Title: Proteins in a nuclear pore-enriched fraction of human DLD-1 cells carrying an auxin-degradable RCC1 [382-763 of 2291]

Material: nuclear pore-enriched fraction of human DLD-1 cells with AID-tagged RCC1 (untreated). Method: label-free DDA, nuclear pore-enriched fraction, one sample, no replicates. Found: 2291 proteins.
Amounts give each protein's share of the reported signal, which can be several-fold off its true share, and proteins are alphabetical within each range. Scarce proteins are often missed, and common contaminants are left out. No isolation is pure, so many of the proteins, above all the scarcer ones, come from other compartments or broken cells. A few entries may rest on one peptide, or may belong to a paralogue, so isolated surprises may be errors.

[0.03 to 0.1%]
ABI1, Abl interactor 1 [Q8IZP0]
ABLIM1, Actin-binding LIM protein 1 [O14639]
ADAR, Double-stranded RNA-specific adenosine deaminase [P55265]
AHCTF1, Protein ELYS [Q8WYP5]
AKAP2, A-kinase anchor protein 2 [ENSG00000241978]
ANXA2, Annexin A2 [P07355]
AP2A1, AP-2 complex subunit alpha-1 [O95782]
AP2M1, AP-2 complex subunit mu [Q96CW1]
API5, Apoptosis inhibitor 5 [Q9BZZ5]
ARGLU1, Arginine and glutamate-rich protein 1 [Q9NWB6]
BMS1, Ribosome biogenesis protein BMS1 homolog [Q14692]
BRD4, Bromodomain-containing protein 4 [O60885]
CHD1, Chromodomain-helicase-DNA-binding protein 1 [O14646]
CPSF2, Cleavage and polyadenylation specificity factor subunit 2 [Q9P2I0]
CPSF7, Cleavage and polyadenylation specificity factor subunit 7 [Q8N684]
DARS1, Aspartate--tRNA ligase, cytoplasmic [P14868]
DDX18, ATP-dependent RNA helicase DDX18 [Q9NVP1]
DDX47, Probable ATP-dependent RNA helicase DDX47 [Q9H0S4]
DIDO1, Death-inducer obliterator 1 [Q9BTC0]
DNAJA3, DnaJ homolog subfamily A member 3, mitochondrial [Q96EY1]
DNTTIP2, Deoxynucleotidyltransferase terminal-interacting protein 2 [Q5QJE6]
DOCK9, Dedicator of cytokinesis protein 9 [Q9BZ29]
DPYSL2, Dihydropyrimidinase-related protein 2 [Q16555]
EEF2, Elongation factor 2 [P13639]
EIF2S2, Eukaryotic translation initiation factor 2 subunit 2 [P20042]
EIF4A3, Eukaryotic initiation factor 4A-III [P38919]
EIF5B, Eukaryotic translation initiation factor 5B [O60841]
EPB41L2, Band 4.1-like protein 2 [O43491]
ERC1, ELKS/Rab6-interacting/CAST family member 1 [Q8IUD2]
EXOSC10, Exosome complex component 10 [Q01780]
FAM83H, Protein FAM83H [Q6ZRV2]
FEN1, Flap endonuclease 1 [P39748]
FLOT2, Flotillin-2 [Q14254]
GRHL2, Grainyhead-like protein 2 homolog [Q6ISB3]
GTF3C2, General transcription factor 3C polypeptide 2 [Q8WUA4]
IMPDH2, Inosine-5'-monophosphate dehydrogenase 2 [P12268]
LYAR, Cell growth-regulating nucleolar protein [Q9NX58]
MCM3AP, Germinal-center associated nuclear protein [O60318]
MED1, Mediator of RNA polymerase II transcription subunit 1 [Q15648]
MED12, Mediator of RNA polymerase II transcription subunit 12 [Q93074]
MED14, Mediator of RNA polymerase II transcription subunit 14 [O60244]
MLLT3, Protein AF-9 [P42568]
MPHOSPH10, U3 small nucleolar ribonucleoprotein protein MPP10 [O00566]
MPHOSPH8, M-phase phosphoprotein 8 [Q99549]
MTDH, Protein LYRIC [Q86UE4]
MYADM, Myeloid-associated differentiation marker [Q96S97]
MYL6, Myosin light polypeptide 6 [P60660]
NCOA5, Nuclear receptor coactivator 5 [Q9HCD5]
NHS, Actin remodeling regulator NHS [Q6T4R5]
NIPBL, Nipped-B-like protein [Q6KC79]
NOL10, Nucleolar protein 10 [Q9BSC4]
NOL11, Nucleolar protein 11 [Q9H8H0]
NOL6, Nucleolar protein 6 [Q9H6R4]
PATJ, InaD-like protein [Q8NI35]
PCF11, Pre-mRNA cleavage complex 2 protein Pcf11 [O94913]
PLCB3, 1-phosphatidylinositol 4,5-bisphosphate phosphodiesterase beta-3 [Q01970]
PLEKHA5, Pleckstrin homology domain-containing family A member 5 [Q9HAU0]
PPHLN1, Periphilin-1 [Q8NEY8]
PPP1R10, Serine/threonine-protein phosphatase 1 regulatory subunit 10 [Q96QC0]
PPP1R12A, Protein phosphatase 1 regulatory subunit 12A [O14974]
PRKAR2A, cAMP-dependent protein kinase type II-alpha regulatory subunit [P13861]
RBBP5, Retinoblastoma-binding protein 5 [Q15291]
RBM26, RNA-binding protein 26 [Q5T8P6]
RPS3A, Small ribosomal subunit protein eS1 [P61247]
RTCB, RNA-splicing ligase RtcB homolog [Q9Y3I0]
RUNX2, Runt-related transcription factor 2 [Q13950]
SERBP1, SERPINE1 mRNA-binding protein 1 [Q8NC51]
SIN3A, Paired amphipathic helix protein Sin3a [Q96ST3]
SMARCA2, SWI/SNF-related matrix-associated actin-dependent regulator of chromatin subfamily A member 2 [P51531]
SNRPD3, Small nuclear ribonucleoprotein Sm D3 [P62318]
SRSF1, Serine/arginine-rich splicing factor 1 [Q07955]
SRSF11, Serine/arginine-rich splicing factor 11 [Q05519]
SRSF7, Serine/arginine-rich splicing factor 7 [Q16629]
TACSTD2, Tumor-associated calcium signal transducer 2 [P09758]
TMEM209, Transmembrane protein 209 [Q96SK2]
TMOD3, Tropomodulin-3 [Q9NYL9]
U2AF2, Splicing factor U2AF 65 kDa subunit [P26368]
UTP15, U3 small nucleolar RNA-associated protein 15 homolog [Q8TED0]
VDAC1, Non-selective voltage-gated ion channel VDAC1 [P21796]
WDR75, WD repeat-containing protein 75 [Q8IWA0]
WDR82, WD repeat-containing protein 82 [Q6UXN9]
XRCC6, X-ray repair cross-complementing protein 6 [P12956]
XRN2, 5'-3' exoribonuclease 2 [Q9H0D6]
ZC3H11A, Zinc finger CCCH domain-containing protein 11A [O75152]

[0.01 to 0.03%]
ACTBL2, Beta-actin-like protein 2 [Q562R1]
AGR2, Anterior gradient protein 2 homolog [O95994]
AIFM1, Apoptosis-inducing factor 1, mitochondrial [O95831]
AIMP1, Aminoacyl tRNA synthase complex-interacting multifunctional protein 1 [Q12904]
ANAPC1, Anaphase-promoting complex subunit 1 [Q9H1A4]
ANK3, Ankyrin-3 [Q12955]
ARHGAP32, Rho GTPase-activating protein 32 [A7KAX9]
ARHGAP5, Rho GTPase-activating protein 5 [Q13017]
ARID2, AT-rich interactive domain-containing protein 2 [Q68CP9]
ARPC5, Actin-related protein 2/3 complex subunit 5 [O15511]
ASH2L, Set1/Ash2 histone methyltransferase complex subunit ASH2 [Q9UBL3]
ASPH, Aspartyl/asparaginyl beta-hydroxylase [Q12797]
ATAD2, ATPase family AAA domain-containing protein 2 [Q6PL18]
ATP6V1A, V-type proton ATPase catalytic subunit A [P38606]
ATRX, Transcriptional regulator ATRX [P46100]
ATXN2, Ataxin-2 [Q99700]
BPTF, Nucleosome-remodeling factor subunit BPTF [Q12830]
BRD3, Bromodomain-containing protein 3 [Q15059]
BRD8, Bromodomain-containing protein 8 [Q9H0E9]
C2CD5, C2 domain-containing protein 5 [Q86YS7]
CACYBP, Calcyclin-binding protein [Q9HB71]
CAPZA2, F-actin-capping protein subunit alpha-2 [P47755]
CARMIL1, F-actin-uncapping protein LRRC16A [Q5VZK9]
CASK, Peripheral plasma membrane protein CASK [O14936]
CAST, Calpastatin [ENSG00000153113]
CBX3, Chromobox protein homolog 3 [Q13185]
CBX8, Chromobox protein homolog 8 [Q9HC52]
CC2D1A, Coiled-coil and C2 domain-containing protein 1A [Q6P1N0]
CCN1, CCN family member 1 [O00622]
CCNK, Cyclin-K [O75909]
CCT4, T-complex protein 1 subunit delta [P50991]
CCT7, T-complex protein 1 subunit eta [Q99832]
CDC27, Cell division cycle protein 27 homolog [P30260]
CDC40, Pre-mRNA-processing factor 17 [O60508]
CENPF, Centromere protein F [P49454]
CEP170B, Centrosomal protein of 170 kDa protein B [Q9Y4F5]
CHD2, Chromodomain-helicase-DNA-binding protein 2 [O14647]
CHD3, Chromodomain-helicase-DNA-binding protein 3 [Q12873]
CHD8, Chromodomain-helicase-DNA-binding protein 8 [Q9HCK8]
CHERP, Calcium homeostasis endoplasmic reticulum protein [Q8IWX8]
CIT, Citron Rho-interacting kinase [O14578]
CLIP1, CAP-Gly domain-containing linker protein 1 [P30622]
CMTR1, Cap-specific mRNA (nucleoside-2'-O-)-methyltransferase 1 [Q8N1G2]
CRAT, Carnitine O-acetyltransferase [P43155]
CSRP2, Cysteine and glycine-rich protein 2 [Q16527]
CSTF2, Cleavage stimulation factor subunit 2 [P33240]
CSTF3, Cleavage stimulation factor subunit 3 [Q12996]
CTDSPL2, CTD small phosphatase-like protein 2 [Q05D32]
CTR9, RNA polymerase-associated protein CTR9 homolog [Q6PD62]
CYFIP1, Cytoplasmic FMR1-interacting protein 1 [Q7L576]
DAZAP1, DAZ-associated protein 1 [Q96EP5]
DCTN1, Dynactin subunit 1 [Q14203]
DCTN2, Dynactin subunit 2 [Q13561]
DDOST, Dolichyl-diphosphooligosaccharide--protein glycosyltransferase 48 kDa subunit [P39656]
DDX24, ATP-dependent RNA helicase DDX24 [Q9GZR7]
DDX52, Probable ATP-dependent RNA helicase DDX52 [Q9Y2R4]
DDX6, Probable ATP-dependent RNA helicase DDX6 [P26196]
DENR, Density-regulated protein [O43583]
DIP2B, Disco-interacting protein 2 homolog B [Q9P265]
DMAP1, DNA methyltransferase 1-associated protein 1 [Q9NPF5]
DNAJC2, DnaJ homolog subfamily C member 2 [Q99543]
DOCK6, Dedicator of cytokinesis protein 6 [Q96HP0]
DRG1, Developmentally-regulated GTP-binding protein 1 [Q9Y295]
DYNC1I2, Cytoplasmic dynein 1 intermediate chain 2 [Q13409]
EED, Polycomb protein EED [O75530]
EEF1G, Elongation factor 1-gamma [P26641]
EIF2S1, Eukaryotic translation initiation factor 2 subunit 1 [P05198]
EIF2S3, Eukaryotic translation initiation factor 2 subunit 3 [P41091]
EIF3A, Eukaryotic translation initiation factor 3 subunit A [Q14152]
EMG1, Ribosomal RNA small subunit methyltransferase NEP1 [Q92979]
EPB41L1, Band 4.1-like protein 1 [Q9H4G0]
ERCC2, General transcription and DNA repair factor IIH helicase subunit XPD [P18074]
ERCC3, General transcription and DNA repair factor IIH helicase/translocase subunit XPB [P19447]
EVPL, Envoplakin [Q92817]
EXOSC7, Exosome complex component RRP42 [Q15024]
EZH2, Histone-lysine N-methyltransferase EZH2 [Q15910]
F11R, Junctional adhesion molecule A [Q9Y624]
FAM120A, Constitutive coactivator of PPAR-gamma-like protein 1 [Q9NZB2]
FAM169A, Soluble lamin-associated protein of 75 kDa [Q9Y6X4]
FARP1, FERM, ARHGEF and pleckstrin domain-containing protein 1 [Q9Y4F1]
FARSA, Phenylalanine--tRNA ligase alpha subunit [Q9Y285]
FAT1, Protocadherin Fat 1 [Q14517]
FLII, Protein flightless-1 homolog [Q13045]
FXR1, RNA-binding protein FXR1 [P51114]
GATAD2B, Transcriptional repressor p66-beta [Q8WXI9]
GGH, Gamma-glutamyl hydrolase [Q92820]
GLUD1, Glutamate dehydrogenase 1, mitochondrial [P00367]
GLYR1, Cytokine-like nuclear factor N-PAC [Q49A26]
GNB1, Guanine nucleotide-binding protein G(I)/G(S)/G(T) subunit beta-1 [P62873]
GNB2, Guanine nucleotide-binding protein G(I)/G(S)/G(T) subunit beta-2 [P62879]
GRWD1, Glutamate-rich WD repeat-containing protein 1 [Q9BQ67]
GTF2I, General transcription factor II-I [P78347]
GTF3C3, General transcription factor 3C polypeptide 3 [Q9Y5Q9]
GTF3C5, General transcription factor 3C polypeptide 5 [Q9Y5Q8]
H1-5, Histone H1.5 [P16401]
HIP1R, Huntingtin-interacting protein 1-related protein [O75146]
HIRA, Protein HIRA [P54198]
HMGB3, High mobility group protein B3 [O15347]
HMGN2, Non-histone chromosomal protein HMG-17 [P05204]
HNRNPM, Heterogeneous nuclear ribonucleoprotein M [P52272]
HP1BP3, Heterochromatin protein 1-binding protein 3 [Q5SSJ5]
HSP90AA1, Heat shock protein HSP 90-alpha [P07900]
HSP90B1, Endoplasmin [P14625]
HSPA14, Heat shock 70 kDa protein 14 [Q0VDF9]
HSPA9, Stress-70 protein, mitochondrial [P38646]
ITGA6, Integrin alpha-6 [P23229]
ITGB4, Integrin beta-4 [P16144]
IWS1, Protein IWS1 homolog [Q96ST2]
JUNB, Transcription factor JunB [P17275]
KARS1, Lysine--tRNA ligase [Q15046]
KAT7, Histone acetyltransferase KAT7 [O95251]
KDM1B, Lysine-specific histone demethylase 2 [Q8NB78]
KDM2A, Lysine-specific demethylase 2A [Q9Y2K7]
KIF23, Kinesin-like protein KIF23 [Q02241]
KIF4A, Chromosome-associated kinesin KIF4A [O95239]
KIFC1, Kinesin-like protein KIFC1 [Q9BW19]
KPNB1, Importin subunit beta-1 [Q14974]
LRRC59, Leucine-rich repeat-containing protein 59 [Q96AG4]
LUC7L3, Luc7-like protein 3 [O95232]
MAGI1, Membrane-associated guanylate kinase, WW and PDZ domain-containing protein 1 [Q96QZ7]
MAP1S, Microtubule-associated protein 1S [Q66K74]
MAP2, Microtubule-associated protein 2 [P11137]
MARK2, Serine/threonine-protein kinase MARK2 [Q7KZI7]
MARS1, Methionine--tRNA ligase, cytoplasmic [P56192]
MATR3, Matrin-3 [P43243]
MDC1, Mediator of DNA damage checkpoint protein 1 [Q14676]
MED13, Mediator of RNA polymerase II transcription subunit 13 [Q9UHV7]
MED15, Mediator of RNA polymerase II transcription subunit 15 [Q96RN5]
MED16, Mediator of RNA polymerase II transcription subunit 16 [Q9Y2X0]
MED17, Mediator of RNA polymerase II transcription subunit 17 [Q9NVC6]
MED4, Mediator of RNA polymerase II transcription subunit 4 [Q9NPJ6]
MFAP1, Microfibrillar-associated protein 1 [P55081]
MIOS, GATOR2 complex protein MIOS [Q9NXC5]
MORC2, ATPase MORC2 [Q9Y6X9]
MPP7, MAGUK p55 subfamily member 7 [Q5T2T1]
MTA1, Metastasis-associated protein MTA1 [Q13330]
MTA3, Metastasis-associated protein MTA3 [Q9BTC8]
MTHFD2, Bifunctional methylenetetrahydrofolate dehydrogenase/cyclohydrolase, mitochondrial [P13995]
MYBBP1A, Myb-binding protein 1A [Q9BQG0]
MYO6, Unconventional myosin-VI [Q9UM54]
NARS1, Asparagine--tRNA ligase, cytoplasmic [O43776]
NBN, Nibrin [O60934]
NDC1, Nucleoporin NDC1 [Q9BTX1]
NFIB, Nuclear factor 1 B-type [O00712]
NHERF2, Na(+)/H(+) exchange regulatory cofactor NHE-RF2 [Q15599]
NHSL1, NHS-like protein 1 [Q5SYE7]
NHSL3, NHS-like protein 3 [Q9P206]
NKRF, NF-kappa-B-repressing factor [O15226]
NLE1, Notchless protein homolog 1 [Q9NVX2]
NMT1, Glycylpeptide N-tetradecanoyltransferase 1 [P30419]
NOC2L, Nucleolar complex protein 2 homolog [Q9Y3T9]
NOL8, Nucleolar protein 8 [Q76FK4]
NOS1AP, Carboxyl-terminal PDZ ligand of neuronal nitric oxide synthase protein [O75052]
NSD3, Histone-lysine N-methyltransferase NSD3 [Q9BZ95]
NUP85, Nuclear pore complex protein Nup85 [Q9BW27]
ORC2, Origin recognition complex subunit 2 [Q13416]
PAF1, RNA polymerase II-associated factor 1 homolog [Q8N7H5]
PAFAH1B1, Platelet-activating factor acetylhydrolase IB subunit beta [P43034]
PALS1, Protein PALS1 [Q8N3R9]
PARD3, Partitioning defective 3 homolog [Q8TEW0]
PDLIM2, PDZ and LIM domain protein 2 [Q96JY6]
PDLIM5, PDZ and LIM domain protein 5 [Q96HC4]
PDLIM7, PDZ and LIM domain protein 7 [Q9NR12]
PDS5A, Sister chromatid cohesion protein PDS5 homolog A [Q29RF7]
PHF2, Lysine-specific demethylase PHF2 [O75151]
PHF3, PHD finger protein 3 [Q92576]
PHF5A, PHD finger-like domain-containing protein 5A [Q7RTV0]
PHF6, PHD finger protein 6 [Q8IWS0]
PICALM, Phosphatidylinositol-binding clathrin assembly protein [Q13492]
PIN4, Peptidyl-prolyl cis-trans isomerase NIMA-interacting 4 [Q9Y237]
PKP4, Plakophilin-4 [Q99569]
PLCD3, 1-phosphatidylinositol 4,5-bisphosphate phosphodiesterase delta-3 [Q8N3E9]
PLEKHA6, Pleckstrin homology domain-containing family A member 6 [Q9Y2H5]
PLEKHA7, Pleckstrin homology domain-containing family A member 7 [Q6IQ23]
PLS1, Plastin-1 [Q14651]
PNPT1, Polyribonucleotide nucleotidyltransferase 1, mitochondrial [Q8TCS8]
PODXL, Podocalyxin [O00592]
POLDIP3, Polymerase delta-interacting protein 3 [Q9BY77]
POLR1B, DNA-directed RNA polymerase I subunit RPA2 [Q9H9Y6]
POLR1C, DNA-directed RNA polymerases I and III subunit RPAC1 [O15160]
POLR1G, DNA-directed RNA polymerase I subunit RPA34 [O15446]
POP1, Ribonucleases P/MRP protein subunit POP1 [Q99575]
PPIG, Peptidyl-prolyl cis-trans isomerase G [Q13427]
PPIH, Peptidyl-prolyl cis-trans isomerase H [O43447]
PPP1CB, Serine/threonine-protein phosphatase PP1-beta catalytic subunit [P62140]
PRDX2, Peroxiredoxin-2 [P32119]
PRP4K, Serine/threonine-protein kinase PRP4 homolog [Q13523]
PRPF3, U4/U6 small nuclear ribonucleoprotein Prp3 [O43395]
PRPF38A, Pre-mRNA-splicing factor 38A [Q8NAV1]
PRPF38B, Pre-mRNA-splicing factor 38B [Q5VTL8]
PRSS23, Serine protease 23 [O95084]
PTBP3, Polypyrimidine tract-binding protein 3 [O95758]
PTPN13, Tyrosine-protein phosphatase non-receptor type 13 [Q12923]
PTPRK, Receptor-type tyrosine-protein phosphatase kappa [Q15262]
PYCR1, Pyrroline-5-carboxylate reductase 1, mitochondrial [P32322]
RACGAP1, Rac GTPase-activating protein 1 [Q9H0H5]
RAD23B, UV excision repair protein RAD23 homolog B [P54727]
RAI14, Ankycorbin [Q9P0K7]
RAN, GTP-binding nuclear protein Ran [P62826]
RARS1, Arginine--tRNA ligase, cytoplasmic [P54136]
RBM15B, Putative RNA-binding protein 15B [Q8NDT2]
RBM22, Pre-mRNA-splicing factor RBM22 [Q9NW64]
RBM27, RNA-binding protein 27 [Q9P2N5]
RBM28, RNA-binding protein 28 [Q9NW13]
RBM33, RNA-binding protein 33 [Q96EV2]
RBM8A, RNA-binding protein 8A [Q9Y5S9]
RBPJ, Recombining binding protein suppressor of hairless [Q06330]
RCL1, RNA 3'-terminal phosphate cyclase-like protein [Q9Y2P8]
RDX, Radixin [P35241]
RFC2, Replication factor C subunit 2 [P35250]
RFC4, Replication factor C subunit 4 [P35249]
RING1, E3 ubiquitin-protein ligase RING1 [Q06587]
RNF20, E3 ubiquitin-protein ligase BRE1A [Q5VTR2]
RNF40, E3 ubiquitin-protein ligase BRE1B [O75150]
RPA1, Replication protein A 70 kDa DNA-binding subunit [P27694]
RPL10A, Large ribosomal subunit protein uL1 [P62906]
RPL23, Large ribosomal subunit protein uL14 [P62829]
RPL3, Large ribosomal subunit protein uL3 [P39023]
RPL5, Large ribosomal subunit protein uL18 [P46777]
RPL6, Large ribosomal subunit protein eL6 [Q02878]
RPL8, Large ribosomal subunit protein uL2 [P62917]
RPLP2, Large ribosomal subunit protein P2 [P05387]
RPN2, Dolichyl-diphosphooligosaccharide--protein glycosyltransferase subunit 2 [P04844]
RPS14, Small ribosomal subunit protein uS11 [P62263]
RPS2, Small ribosomal subunit protein uS5 [P15880]
RPS3, Small ribosomal subunit protein uS3 [P23396]
RPS4X, Small ribosomal subunit protein eS4, X isoform [P62701]
RPS8, Small ribosomal subunit protein eS8 [P62241]
RPS9, Small ribosomal subunit protein uS4 [P46781]
RRP15, RRP15-like protein [Q9Y3B9]
RRP1B, Ribosomal RNA processing protein 1 homolog B [Q14684]
RRP8, Ribosomal RNA-processing protein 8 [O43159]
RSF1, Remodeling and spacing factor 1 [Q96T23]
RSL1D1, Ribosomal L1 domain-containing protein 1 [O76021]
SARG, Specifically androgen-regulated gene protein [Q9BW04]
SCEL, Sciellin [O95171]
SEC24C, Protein transport protein Sec24C [P53992]
SETD1A, Histone-lysine N-methyltransferase SETD1A [O15047]
SF3A3, Splicing factor 3A subunit 3 [Q12874]
SH3BP4, SH3 domain-binding protein 4 [Q9P0V3]
SH3KBP1, SH3 domain-containing kinase-binding protein 1 [Q96B97]
SLC2A1, Solute carrier family 2, facilitated glucose transporter member 1 [P11166]
SLTM, SAFB-like transcription modulator [Q9NWH9]
SMARCB1, SWI/SNF-related matrix-associated actin-dependent regulator of chromatin subfamily B member 1 [Q12824]
SMARCD1, SWI/SNF-related matrix-associated actin-dependent regulator of chromatin subfamily D member 1 [Q96GM5]
SMARCD2, SWI/SNF-related matrix-associated actin-dependent regulator of chromatin subfamily D member 2 [Q92925]
SMPDL3B, Acid sphingomyelinase-like phosphodiesterase 3b [Q92485]
SNRPA, U1 small nuclear ribonucleoprotein A [P09012]
SNRPA1, U2 small nuclear ribonucleoprotein A' [P09661]
SNRPC, U1 small nuclear ribonucleoprotein C [P09234]
SNRPD1, Small nuclear ribonucleoprotein Sm D1 [P62314]
SNU13, NHP2-like protein 1 [P55769]
SPECC1, Cytospin-B [Q5M775]
SREK1, Splicing regulatory glutamine/lysine-rich protein 1 [Q8WXA9]
SRRT, Serrate RNA effector molecule homolog [Q9BXP5]
SRSF6, Serine/arginine-rich splicing factor 6 [Q13247]
SSBP1, Single-stranded DNA-binding protein, mitochondrial [Q04837]
STAG1, Cohesin subunit SA-1 [Q8WVM7]
STT3B, Dolichyl-diphosphooligosaccharide--protein glycosyltransferase subunit STT3B [Q8TCJ2]
SUZ12, Polycomb protein SUZ12 [Q15022]
TAF4, Transcription initiation factor TFIID subunit 4 [O00268]
TAF6, Transcription initiation factor TFIID subunit 6 [P49848]
TFIP11, Tuftelin-interacting protein 11 [Q9UBB9]
THYN1, Thymocyte nuclear protein 1 [Q9P016]
TOE1, Target of EGR1 protein 1 [Q96GM8]
TOX4, TOX high mobility group box family member 4 [O94842]
TRA2B, Transformer-2 protein homolog beta [P62995]
TRIOBP, TRIO and F-actin-binding protein [Q9H2D6]
TRRAP, Transformation/transcription domain-associated protein [Q9Y4A5]
TUBA1C, Tubulin alpha-1C chain [Q9BQE3]
TUBA4A, Tubulin alpha-4A chain [P68366]
TUBB6, Tubulin beta-6 chain [Q9BUF5]
TWF1, Twinfilin-1 [Q12792]
TXNIP, Thioredoxin-interacting protein [Q9H3M7]
U2SURP, U2 snRNP-associated SURP motif-containing protein [O15042]
UBAP2L, Ubiquitin-associated protein 2-like [Q14157]
UBP1, Upstream-binding protein 1 [Q9NZI7]
URB1, Nucleolar pre-ribosomal-associated protein 1 [O60287]
USP6NL, USP6 N-terminal-like protein [Q92738]
UTP14A, U3 small nucleolar RNA-associated protein 14 homolog A [Q9BVJ6]
UTP18, U3 small nucleolar RNA-associated protein 18 homolog [Q9Y5J1]
UTP25, U3 small nucleolar RNA-associated protein 25 homolog [Q68CQ4]
VCP, Transitional endoplasmic reticulum ATPase [P55072]
VIRMA, Protein virilizer homolog [Q69YN4]
WASF2, Actin-binding protein WASF2 [Q9Y6W5]
WBP11, WW domain-binding protein 11 [Q9Y2W2]
WDR89, WD repeat-containing protein 89 [Q96FK6]
XPC, DNA repair protein complementing XP-C cells [Q01831]
YES1, Tyrosine-protein kinase Yes [P07947]
ZBTB7B, Zinc finger and BTB domain-containing protein 7B [O15156]
ZC3H15, Zinc finger CCCH domain-containing protein 15 [Q8WU90]
ZC3H4, Zinc finger CCCH domain-containing protein 4 [Q9UPT8]
ZC3HAV1, Zinc finger CCCH-type antiviral protein 1 [Q7Z2W4]
ZC3HC1, Zinc finger C3HC-type protein 1 [Q86WB0]
ZMYM4, Zinc finger MYM-type protein 4 [Q5VZL5]
ZNF185, Zinc finger protein 185 [O15231]
ZNF592, Zinc finger protein 592 [Q92610]
ZNF687, Zinc finger protein 687 [Q8N1G0]